**Proteome of the white part of wild-type mouse rectus femoris muscle [1-382 of 2679]**

The white, superficial part of the rectus femoris, a thigh muscle rich in fast glycolytic fibres, was sampled from wild-type mice. These mice were controls in a study of Wfs1 deficiency. Wfs1 encodes wolframin, an endoplasmic reticulum protein whose loss causes Wolfram syndrome.

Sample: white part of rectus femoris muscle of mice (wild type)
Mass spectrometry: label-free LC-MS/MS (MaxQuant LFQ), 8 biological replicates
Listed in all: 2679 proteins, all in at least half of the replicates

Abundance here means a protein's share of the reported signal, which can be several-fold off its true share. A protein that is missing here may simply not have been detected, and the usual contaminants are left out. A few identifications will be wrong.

Gene name,Abundance (ppm)
Pygm,74000
Aldoa,59000
Ckm,51000
Eno3,40000
Pvalb,36000
Atp2a1,34000
Pkm,34000
Myh4,28000
Gapdh,27000
Myl1,27000
Myl11,25000
Pgam2,24000
Ldha,22000
Alb,22000
Tpi1,20000
Pgk1,17000
Ttn,16000
Myom2,16000
Pgm1,16000
Ak1,15000
Actc1,14000
Hbb-b1,14000
Hba,12000
Tpm1,11000
Srl,9200
Myom1,8800
Myh6,8200
Agl,8200
Gpi,7500
Aco2,6700
Pfkm,6600
Ca3,6300
Ryr1,6200
Atp5f1b,6000
Hspa8,5800
Park7,5100
Mdh2,4500
Atp5f1a,3900
Eno1,3800
Gpd1,3600
Mdh1,3400
Plec,3400
Atp2a3,3200
Slc25a4,3100
Akr1b1,3000
Mb,2900
Gm20425,2800
Hsp90ab1,2700
Got2,2700
Anxa6,2700
Nme2,2600
Ldb3,2500
Ogdh,2300
Pebp1,2300
Smyd1,2300
Neb,2100
Idh3a,2100
Ugp2,2000
Tnnc2,2000
Adss1,1900
Prdx1,1900
Serpina1c,1900
Got1,1800
Tnni2,1700
Eef1a2,1700
Ywhae,1500
Hbb-b2,1500
Cs,1500
Gstp1,1400
Rtn2,1400
Gstm2,1400
Prx,1400
Fh,1400
Serpinb6,1400
Vcp,1300
Ywhag,1300
Pdha1,1300
Casq1,1300
Fabp4,1200
Dld,1200
P4hb,1200
Serpina3k,1200
Lgals1,1200
Eef2,1200
Mybpc2,1100
Hspd1,1100
Calm1,1100
Sucla2,1100
Gstm1,1100
Ckmt2,1100
Fabp3,1000
Pdhb,1000
Mylk2,970
Ppia,960
Ampd1,950
Gyg1,940
Hint1,940
Fth1,920
Gys1,920
Etfa,890
Fasn,880
Ndrg2,880
Trim72,860
Uba52,830
Tpm2,820
Dlat,820
Hspa5,820
Glo1,810
Gpd2,800
Phka1,790
Cfl2,780
Ahnak,750
Lum,750
Apoa1,750
Actn3,740
Acta1,730
Plcl1,730
Vcl,720
Uba1,720
Atp5pb,710
Uqcrc2,690
Sod2,690
Acadl,670
Anxa2,670
Obscn,670
Hrc,660
Des,660
Hadha,660
Phkb,660
Flnc,650
Adsl,650
Me1,650
Tnnt3,630
Aldh6a1,630
Suclg1,630
Rtn4,620
Cycs,620
Prdx2,620
Vdac1,610
Hk2,600
Prdx6,600
Pzp,580
Acadm,560
Bin1,560
Tuba4a,560
Prdx3,550
Mif,550
Nipsnap2,540
Atp5po,530
Npepps,530
Uqcrc1,530
Cmya5,530
Atp5pd,530
Tpt1,530
Acsl1,530
Hspa9,520
Fkbp1a,520
Sdha,510
Gdi2,510
Acyp2,510
Prdx5,510
Etfb,500
Stip1,500
Mybph,500
Atp1a2,490
Eef1g,490
Tubb4b/Tubb4a,490
Idh3b,480
Naca,470
Dlst,470
Acadvl,460
Idh2,460
Atp5f1c,460
C3,460
Phkg1,450
Dbi,450
Calr,440
Hadhb,440
Cacna2d1,430
Gatd3,430
Ppp2r1a,420
Ctsd,420
Adh5,420
Hpx,410
Acat1,400
Prps1,400
Sms,390
Myh8,390
Mug1,390
Ppp1r3a,390
Myh2,380
Pc,380
Eif5a/Eif5a2,380
Apoa4,370
Hspe1,370
Hadh,370
Phpt1,370
Slc25a3,360
Myh3,360
Pcmt1,360
Ttr,360
Sh3bgr,350
Ighg1,350
Mpst,350
Arhgdia,350
Eif4a2,340
Hspa4,340
Prkar2a,330
Dusp3,330
Acaa2,330
Wdr1,330
Dhdh,330
Cand2,320
Coq9,310
Lta4h,310
Ppp1r11,310
Scrn3,310
Tpm3,310
Idh3g,300
Ftl1,300
Plin4,300
Oxct1,290
Ola1,290
Slc25a12,290
Anxa5,290
Pdia3,290
Hsp90b1,290
Msn,280
Igkc,280
Ighg/Ighg2a,280
Dmd,280
Cryab,270
Anxa11,270
Hspb1,270
Ahsg,270
Eprs1,270
Aldh2,270
Myh1,270
Oat,260
Esd,260
Akr1b10,260
Cox5a,260
Ube2l3,260
Ndufs1,250
Cltc,250
Psmd2,250
Etfdh,250
Ywhaz,250
Synm,250
Glud1,250
Ahcy,250
Fkbp3,250
Eci1,250
Spr,250
Cpt1b,250
Sar1b,250
Pdlim3,240
Serpina1b,240
Dysf,240
Esyt2,240
Sdhb,240
Aldh4a1,240
Cyc1,240
Ran,230
Unc45b,230
Mpi,230
Cox4i1,230
Rdx,230
Txnrd1,230
Jph2,230
Prkaca,230
Ogn,220
Uqcrfs1,220
Sfn,220
Sar1a,220
Qdpr,220
Gars1,220
Bcat2,220
Lrpprc,220
Usp14,220
Tkt,220
Atp5f1e,220
Cse1l,220
Pcca,210
Ces1d,210
Mtco2,210
Rnh1,210
Pdlim5,210
Kng1,210
Myh7,210
Asrgl1,200
Map4,200
Glod4,200
Psma1,200
Uggt1,200
Eef1d,200
Pitpna,200
Clip1,200
Atp5f1d,190
Sars2,190
Gbe1,190
Gfm2,190
Grhpr,190
Hibch,190
Pgp,190
Txn,190
Capn1,190
Dst,190
Taldo1,190
Vapb,190
Jph1,180
Padi2,180
Uqcrb,180
Ube2n,180
Psmd13,180
Psmd11,180
Psma2,180
Ddb1,180
Mybpc3,180
Ybx3,180
Psma4,180
Anxa7,170
Psma7,170
Usp5,170
Psmc2,170
Cacna1s,170
Cct8,170
Ndufv1,170
Cbr1,170
Macrod1,170
Nt5c3a,170
Psmd3,170
Capns1,170
Atp5mg,170
Psmc1,170
Epb41,170
Atp5me,170
Cacnb1,160
Atl2,160
Glrx,160
Ces1c,160
Paics,160
Cndp2,160
Mapk12,160
Nsfl1c,160
Kgd4,160
Psmd12,160
Atic,160
Hspb2,160
Tln1,160
Tufm,160
Cpt2,150
Eno2,150
Prxl2b,150
Pfn2,150
Speg,150
Ppp3ca,150
Map2k1,150
Actn2,150
Alad,150
Aimp1,150
Nampt,150
Pccb,150
Tf,150
S100a1,150
Snta1,150
Prr33,150
Psmd1,150
Synpo2,150
Atp5mf,150
Dynll2,150
Acsl3,150
Uqcrq,150
Psmc5,150
Psma6,150
Immt,150
Ppp1cb,150
Dusp29,150
Rars1,140
Psmc3,140
Glrx3,140
Vdac2,140

Glycogen phosphorylase, glycolytic enzymes, creatine kinase M and parvalbumin dominate the list. The fast myosin Myh4 and the fast calcium pump Atp2a1 are also prominent, all characteristic of fast glycolytic fibres. Myoglobin and mitochondrial proteins rank well below these, and hemoglobin and albumin come from blood in the tissue.